PVA13 (Vesicle-associated protein 1-3), Arabidopsis thaliana [Q84WW5]

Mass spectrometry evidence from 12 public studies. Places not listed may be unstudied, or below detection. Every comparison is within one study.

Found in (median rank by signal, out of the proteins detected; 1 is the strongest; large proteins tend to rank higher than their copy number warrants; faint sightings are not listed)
root  rank 2300 of 7600 (3 studies, 1900 to 2900)
seedling  rank 2400 of 5000 (4 studies, 1900 to 3400)
whole plant  rank 3200 of 8300 (2 studies, 2100 to 4200)
mature pollen  rank 2300 of 3700 (1 study)
seed  rank 4200 of 7800 (1 study)

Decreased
seeds of Arabidopsis thaliana accession Cvi-0 vs seeds of Arabidopsis thaliana accession Col-0; Cvi-0 vs Col-0, imbibed seeds, polysomal fraction: 2.4× (n=3)
whole seedlings of Arabidopsis thaliana Col-0 grown 3 days in the dark; 72 h white light vs 0 h (etiolated): 2× (n=3)